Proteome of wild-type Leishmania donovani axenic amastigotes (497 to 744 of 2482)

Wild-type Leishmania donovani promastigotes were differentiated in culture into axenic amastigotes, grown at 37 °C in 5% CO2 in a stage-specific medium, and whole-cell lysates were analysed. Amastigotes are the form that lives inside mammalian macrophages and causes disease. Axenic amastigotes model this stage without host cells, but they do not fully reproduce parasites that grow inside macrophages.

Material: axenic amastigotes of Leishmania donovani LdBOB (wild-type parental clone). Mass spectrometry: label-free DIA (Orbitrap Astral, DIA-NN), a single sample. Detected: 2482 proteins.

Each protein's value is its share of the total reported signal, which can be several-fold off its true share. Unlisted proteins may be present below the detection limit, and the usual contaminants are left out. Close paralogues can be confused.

CGC20_32510 (Hypothetical_protein_conserved): 350 ppm; CGC20_9400 (60S ribosomal protein L10, putative): 350 ppm; LDBPK_111160 (Eukaryotic peptide chain release factor GTP-binding subunit): 350 ppm; LDBPK_151070 (NAD-specific glutamate dehydrogenase): 350 ppm; CGC20_0140 (Eukaryotic rRNA processing protein EBP2 family protein): 350 ppm; LDBPK_312410 (p-nitrophenylphosphatase, putative): 350 ppm; CGC20_29010 (Hypothetical_protein_conserved): 350 ppm; CGC21_28330 (Nodulin-like family protein): 350 ppm; CGC21_10330 (Uncharacterized protein): 350 ppm; LDBPK_160390 (Tubulin tyrosine ligase, putative): 350 ppm; CGC21_17240 (Mitochondrial RNA binding protein, putative): 350 ppm; CGC21_30050 (Uncharacterized protein): 350 ppm; CGC21_6215 (Iron-binding zinc finger CDGSH type family protein): 340 ppm; LDBPK_190090 (Fibrillarin, putative): 340 ppm; LDBPK_351220 (ARMET C-terminal domain-containing protein): 340 ppm; LDBPK_110600 (methylcrotonoyl-CoA carboxylase): 340 ppm; CGC21_34315 (T-complex protein 1 subunit delta): 340 ppm; CGC20_0820 (60S ribosomal protein L30): 340 ppm; CGC20_0360 (E2 ubiquitin-conjugating enzyme): 340 ppm; CGC20_9500 (Adenylate kinase family protein): 340 ppm.
CGC20_13215 (Proteasome regulatory non-ATP-ase subunit 2, putative): 340 ppm; LDBPK_320150 (Utp14 family protein): 340 ppm; CGC21_17110 (Uncharacterized protein): 340 ppm; LDBPK_322750 (Uncharacterized protein): 330 ppm; CGC21_31765 (Asparagine synthetase a, putative): 330 ppm; LDBPK_261610 (40S ribosomal protein S33, putative): 330 ppm; LDBPK_180530 (Tubulin binding cofactor C, putative): 330 ppm; LDBPK_020230 (Small GTP binding protein rab6-like protein): 330 ppm; LDBPK_303780 (60S acidic ribosomal protein P2, putative): 330 ppm; CGC20_6780 (Intraflagellar transport (IFT) protein, putative): 330 ppm; CGC20_29875 (Stress-inducible protein STI1 homolog): 330 ppm; CGC20_4560 (Probable eukaryotic initiation factor 4A): 330 ppm; CGC21_38760 (ATP synthase delta (OSCP) subunit family protein): 330 ppm; LDBPK_231800 (Vesicle transport v-SNARE N-terminal domain-containing protein): 330 ppm; CGC20_24050 (Prefoldin subunit family protein): 330 ppm; CGC21_13015 (AAA ATPase, CDC48 subfamily protein): 330 ppm; LDBPK_290110 (Uncharacterized protein): 330 ppm; LDBPK_352350 (Uncharacterized protein): 330 ppm; CGC21_20240 (Peptide deformylase): 330 ppm; CGC21_4150 (Mak10 subunit, NatC N(Alpha)-terminal acetyltransferase family protein): 330 ppm.
CGC21_11165 (Aldo/keto reductase family protein): 330 ppm; LDBPK_181160 (RING-type E3 ubiquitin transferase): 330 ppm; CGC20_29895 (Amidohydrolase family protein): 330 ppm; LDBPK_210550 (DnaJ protein, putative): 330 ppm; CGC21_6235 (threonine--tRNA ligase): 330 ppm; LDBPK_312710 (2-oxoglutarate dehydrogenase, e3 component, lipoamidedehydrogenase-like protein): 320 ppm; LDBPK_262550 (DnaJ domain containing protein, putative): 320 ppm; CGC21_15100 (Phosphoribosylpyrophosphate synthetase, putative): 320 ppm; CGC20_0260 (Reiske iron-sulfur protein, putative): 320 ppm; CGC21_6860 (QA-SNARE protein putative): 320 ppm; LDBPK_221420 (Uncharacterized protein): 320 ppm; CGC20_10615 (Peptidase M20/M25/M40 family protein): 320 ppm; CGC21_33240 (GTPase activating protein for Arf, putative): 320 ppm; LDBPK_201130 (Uncharacterized protein): 320 ppm; CGC20_0870 (ADP-ribosylation factor family protein): 320 ppm; LDBPK_332020 (Ribosome assembly protein RRB1, putative): 320 ppm; LDBPK_141210 (Cold-shock DNA-binding domain containing protein, putative): 320 ppm; CGC20_32745 (CCT-beta): 320 ppm; CGC21_7600 (FYVE zinc finger family protein): 310 ppm; CGC21_36400 (Phosphoglycerate kinase): 310 ppm.
CGC20_21340 (Ribosomal protein L35Ae family protein): 310 ppm; LDBPK_341610 (Uncharacterized protein): 310 ppm; CGC20_2860 (Hypothetical_protein_conserved): 310 ppm; CGC20_9245 (Mitogen-activated protein kinase kinase kinase, putative): 310 ppm; CGC20_10225 (Succinyl-CoA:3-ketoacid-coenzyme A transferase): 310 ppm; CGC20_12320 (Lysophospholipase, putative): 310 ppm; LDBPK_290790 (Heat shock protein 90, putative): 310 ppm; LDBPK_170400 (tRNA-dihydrouridine(47) synthase): 310 ppm; CGC20_9230 (Helix-turn-helix family protein): 310 ppm; CGC20_26445 (Hypothetical_protein_conserved): 310 ppm; LDBPK_191030 (Uncharacterized protein): 310 ppm; LDBPK_110400 (Tubulin-tyrsoine ligase-like protein): 310 ppm; CGC20_24895 (Enoyl-CoA hydratase/isomerase family protein): 310 ppm; CGC20_31780 (RWD domain family protein): 310 ppm; CGC20_16925 (Ran-binding protein 1, putative): 310 ppm; LDBPK_280230 (Uncharacterized protein): 300 ppm; LDBPK_342620 (40S ribosomal protein S19 protein, putative): 300 ppm; CGC20_31360 (Hypothetical_protein_conserved): 300 ppm; CGC20_7155 (Importin subunit alpha): 300 ppm; LDBPK_240510 (Uncharacterized protein): 300 ppm.
CGC21_36905 (Uncharacterized protein family (UPF0160), putative): 300 ppm; CGC20_9060 (Methionine aminopeptidase): 300 ppm; CGC20_18000 (Hypothetical_protein_conserved): 300 ppm; CGC20_0685 (SNF-7-like protein, conserved): 300 ppm; CGC20_8565 (peptidylprolyl isomerase): 300 ppm; LDBPK_365330 (Uncharacterized protein): 300 ppm; CGC20_28430 (Succinate--CoA ligase): 300 ppm; CGC21_5135 (tyrosine--tRNA ligase): 300 ppm; LDBPK_272340 (RNA polymerase II-associated protein 3): 300 ppm; CGC21_9720 (Hypothetical_protein_conserved): 300 ppm; LDBPK_110910 (ATPase, putative): 300 ppm; LDBPK_140670 (Elongation of fatty acids protein): 290 ppm; CGC20_0920 (3-methyl-2-oxobutanoate dehydrogenase (2-methylpropanoyl-transferring)): 290 ppm; CGC21_37715 (L-dopachrome isomerase): 290 ppm; CGC21_12920 (Memo-like family protein): 290 ppm; LDBPK_271010 (Intraflagellar transport protein IFT88, putative): 290 ppm; LDBPK_302600 (RNA-binding protein, putative): 290 ppm; CGC21_27905 (Mpp10 family protein): 290 ppm; LDBPK_300760 (GrpE protein homolog): 290 ppm; CGC20_13590 (Tctex-1 family protein): 290 ppm.
CGC21_32290 (Flagellar attachment zone protein 1 conserved domain-containing protein): 290 ppm; CGC21_5105 (Serine hydroxymethyltransferase): 290 ppm; CGC20_1565 (Anamorsin): 290 ppm; LDBPK_292740 (SAM domain-containing protein): 290 ppm; CGC20_9375 (Ubiquitin-conjugating enzyme E2, Putative): 290 ppm; CGC20_11120 (Hypothetical_protein_conserved): 290 ppm; LDBPK_070130 (RNA helicase): 290 ppm; LDBPK_354490 (Mitochondrial phosphate transporter, putative): 290 ppm; CGC21_34030 (phosphoglucomutase (alpha-D-glucose-1,6-bisphosphate-dependent)): 290 ppm; CGC21_9205 (PUM-HD domain-containing protein): 290 ppm; CGC21_34470 (2-oxoisovalerate dehydrogenase subunit alpha): 290 ppm; ARL-3A (ADP ribosylation factor 3, putative): 290 ppm; LDBPK_320460 (40S ribosomal protein S2): 290 ppm; CGC20_11095 (Paraflagellar rod component): 290 ppm; CGC21_8915 (LSM domain containing protein, putative): 290 ppm; CGC20_11495 (60S ribosomal protein L17, putative): 280 ppm; CGC21_1970 (Uncharacterized protein): 280 ppm; CGC21_29830 (Uncharacterized protein): 280 ppm; LDBPK_281420 (ATP-dependent RNA helicase): 280 ppm; CGC20_30850 (Cytochrome b5, putative): 280 ppm.
LDBPK_260830 (Uncharacterized protein): 280 ppm; CGC21_2090 (Farnesyl pyrophosphate synthase): 280 ppm; CGC21_33930 (PD-(D/E)XK endonuclease-like domain-containing protein): 280 ppm; CGC20_7265 (Amastin surface glycofamily protein): 280 ppm; LDBPK_365870 (isoleucine--tRNA ligase): 280 ppm; LDBPK_220007 (Transcription factor-like protein): 280 ppm; CGC20_12760 (SelR domain family protein): 280 ppm; LDBPK_190940 (4-coumarate:coa ligase-like protein): 280 ppm; g6pdh (Glucose-6-phosphate 1-dehydrogenase): 280 ppm; LDBPK_332700 (Aminopeptidase, putative): 280 ppm; CGC21_22845 (Uncharacterized protein): 280 ppm; CGC20_0940 (Histone H4): 280 ppm; CGC20_22840 (Hypothetical_protein_conserved): 280 ppm; CGC21_31445 (Glycine cleavage system P protein): 280 ppm; CGC20_39645 (protein-serine/threonine phosphatase): 270 ppm; CGC21_2140 (WD domain, G-beta repeat family protein): 270 ppm; CGC21_31955 (NUC153 domain-containing protein): 270 ppm; LDBPK_080630 (Uncharacterized protein): 270 ppm; LDBPK_130560 (Lectin, putative): 270 ppm; CGC21_4760 (Elongation of fatty acids protein): 270 ppm.
LDBPK_230670 (Galactose oxidase, central domain family protein): 270 ppm; LDBPK_211190 (Programmed_cell_death_protein_2_C-inal_putative_d omain_containing_protein_putative/Pfam:PF04194): 270 ppm; CGC20_30540 (Ribosomal protein L7Ae/L30e/S12e/Gadd45 family protein): 270 ppm; CGC21_26895 (glucose-6-phosphate 1-epimerase): 270 ppm; CGC20_29140 (non-specific serine/threonine protein kinase): 270 ppm; CGC21_3370 (Nuclear transport factor 2 (NTF2) domain containing protein, putative): 270 ppm; LDBPK_240130 (Ankyrin/TPR repeat protein): 270 ppm; CGC21_26985 (Uncharacterized protein): 270 ppm; CGC21_10930 (Acetoin dehydrogenase e3 component-like protein): 270 ppm; LDBPK_060990 (Cell cycle associated protein MOB1, putative): 270 ppm; CGC21_24160 (Exosome-associated protein 3): 270 ppm; LDBPK_130770 (C3H1-type domain-containing protein): 270 ppm; CGC20_0335 (Insulinase (Peptidase M16) family protein): 270 ppm; CGC21_28545 (Protein farnesyltransferase/geranylgeranyltransferase type-1 subunit alpha): 270 ppm; LDBPK_332270 (Guanine nucleotide-binding protein subunit beta-like protein): 270 ppm; CGC20_31100 (Large ribosomal subunit protein eL28): 270 ppm; CGC20_35980 (MORN repeat family protein): 270 ppm; LDBPK_100390 (Folate/biopterin transporter, putative): 270 ppm; CGC20_7505 (Mitogen-activated protein kinase): 270 ppm; CGC21_35060 (Bystin family protein): 260 ppm.
LDBPK_311770 (Nucleosome assembly protein-like protein): 260 ppm; LDBPK_201220 (Calpain-like cysteine peptidase, putative): 260 ppm; CGC20_24540 (Serine/threonine-protein phosphatase): 260 ppm; CGC20_15575 (RNA recognition motif family protein): 260 ppm; LDBPK_242100 (Tubulin folding cofactor D, putative): 260 ppm; LDBPK_363940 (40S ribosomal protein S27-1, putative): 260 ppm; CGC21_14470 (Oxidoreductase, putative): 260 ppm; LDBPK_050580 (Integral membrane protein): 260 ppm; LDBPK_300810 (Hypothetical_protein_conserved): 260 ppm; SCMT1 (Methyltransferase): 260 ppm; CGC20_10440 (Phosphoribosylpyrophosphate synthetase 2): 260 ppm; CGC21_15345 (2, 3-diketo-5-methylthio-1-phosphopentane phosphatase): 260 ppm; CGC20_12800 (40S ribosomal protein S17, putative): 260 ppm; CGC20_21270 (Hypothetical_protein_conserved): 260 ppm; LDBPK_131120 (40S ribosomal protein S4): 260 ppm; CGC20_9490 (Chaperone protein DNAj, putative): 260 ppm; CGC20_36870 (Hypothetical_protein_conserved): 260 ppm; LDBPK_364350 (DNA-directed RNA polymerase I subunit, putative): 260 ppm; LDBPK_260570 (Uncharacterized protein): 260 ppm; LDBPK_080960 (Cathepsin L-like protease): 260 ppm.
LDBPK_291950 (Dihydrolipoamide dehydrogenase, putative): 250 ppm; CGC21_26470 (C2 domain containing protein, putative): 250 ppm; CGC21_10585 (RNA-editing complex protein, putative): 250 ppm; CGC21_10830 (Smr domain-containing protein): 250 ppm; LDBPK_170850 (Myb-like DNA-binding domain containing protein, putative): 250 ppm; CGC21_2660 (Calpain cysteine protease family protein): 250 ppm; CGC20_36445 (Hypothetical_protein_conserved): 250 ppm; CGC20_9130 (40S ribosomal protein S13, putative): 250 ppm; CGC20_2380 (Domain found in IF2B/IF5 family protein): 250 ppm; LDBPK_211820 (RNA helicase): 250 ppm; LDBPK_303080 (Eukaryotic translation initiation factor 3 subunit 7-like protein): 250 ppm; CGC21_9230 (Hypothetical_protein_conserved): 250 ppm; LDBPK_352720 (Heat shock factor binding protein 1, putative): 250 ppm; LDBPK_322910 (Uncharacterized protein): 250 ppm; CGC20_16440 (NADH-cytochrome b5 reductase): 250 ppm; LDBPK_010160 (LSM domain containing protein, putative): 250 ppm; CGC20_33400 (Hypothetical_protein_conserved): 250 ppm; CGC20_14145 (Lsm12 protein, putative): 250 ppm; CGC20_19440 (Branchpoint-bridging protein): 250 ppm; pfk (ATP-dependent 6-phosphofructokinase): 250 ppm.
LDBPK_190700 (Kinesin, putative): 250 ppm; LDBPK_220340 (40S ribosomal protein S15, putative): 250 ppm; CGC20_6545 (Reticulon-like protein): 250 ppm; CGC21_37500 (Acid Phosphatase, putative): 240 ppm; LDBPK_320320 (Intraflagellar transport protein 140): 240 ppm; CGC21_37900 (Mitogen activated protein kinase, putative): 240 ppm; CGC21_37055 (Uncharacterized protein): 240 ppm; CGC21_23120 (Multifunctional fusion protein): 240 ppm; LDBPK_320710 (OSM3-like kinesin, putative): 240 ppm; CGC21_4885 (Uncharacterized protein): 240 ppm; LDBPK_070250 (Pitrilysin-like metalloprotease): 240 ppm; CGC21_22485 (Ribose 5-phosphate isomerase, putative): 240 ppm; CGC20_27390 (Hypothetical_protein_conserved): 240 ppm; CGC21_35205 (Protein kinase domain family protein): 240 ppm; CGC20_22680 (Insulinase (Peptidase M16) family protein): 240 ppm; LDBPK_330280 (RNA binding protein rggm, putative): 240 ppm; LDBPK_261280 (Uncharacterized protein): 240 ppm; LDBPK_151200 (60S acidic ribosomal protein P2): 240 ppm; CGC20_35400 (Mitochondrial carrier family protein): 240 ppm; CGC21_35050 (aspartate--tRNA ligase): 240 ppm.
CGC20_25450 (Hypothetical_protein_conserved): 240 ppm; CGC20_8815 (4-coumarate:coa ligase-like protein): 240 ppm; CGC21_32880 (Uncharacterized protein): 240 ppm; CGC20_13810 (40S ribosomal protein S26): 240 ppm; CGC21_20425 (NAD synthase family protein): 240 ppm; LDBPK_081680 (Mitochondrial carrier protein, putative): 240 ppm; LDBPK_353100 (CCHC-type domain-containing protein): 240 ppm; LDBPK_362570 (FYVE zinc finger containing protein, putative): 230 ppm; LDBPK_343420 (Integral membrane protein): 230 ppm; CGC20_5765 (Hypothetical_protein_conserved): 230 ppm; LDBPK_081010 (Uncharacterized protein): 230 ppm; CGC20_6750 (NFACT RNA-binding domain-containing protein): 230 ppm; LDBPK_310010 (5-methyltetrahydropteroyltriglutamate--homocysteine S-methyltransferase): 230 ppm; CGC21_19670 (Leucine-rich repeat family protein): 230 ppm; CGC20_15580 (60S ribosomal protein L12, putative): 230 ppm; CGC21_35890 (Mitochondrial carrier protein): 230 ppm; CGC21_23785 (Amastin surface glycofamily protein): 230 ppm; LDBPK_340150 (Malate dehydrogenase): 230 ppm; Sec31 (Sec31): 230 ppm; CGC21_23500 (Amino acid transporter, putative): 230 ppm.
LDBPK_291330 (Hsp70 protein/TPR repeat/Tetratricopeptide repeat, putative): 230 ppm; LDBPK_070640 (Sel1 repeat family protein): 230 ppm; LDBPK_160610 (Histone H3, putative): 230 ppm; LDBPK_201400 (Ribosomal RNA-processing protein 42): 230 ppm; CGC20_4445 (AMP-binding enzyme family protein): 230 ppm; CGC21_22060 (Hypothetical_protein_conserved): 230 ppm; CGC20_36695 (Glycosyl transferases group 1 family protein): 230 ppm; CGC21_36420 (Peroxin-7): 230 ppm.